CTHT_0066940, Delta(24(24(1)))-sterol reductase in Chaetomium thermophilum

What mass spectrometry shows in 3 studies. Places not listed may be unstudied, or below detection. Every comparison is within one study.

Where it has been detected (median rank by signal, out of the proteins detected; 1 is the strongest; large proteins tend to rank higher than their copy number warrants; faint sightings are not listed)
* cultured cells; rank 1300 of 5000 (1 study)
* mycelium; rank 1200 of 3700 (1 study)

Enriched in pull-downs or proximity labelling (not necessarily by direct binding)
* anti-FLAG pull-downs from Chaetomium thermophilum membranes | SND3-TwinStrep/CCDC47-FLAG pull-down vs wild-type control pull-down | quantified only in SND3/CCDC47 IP (n=4)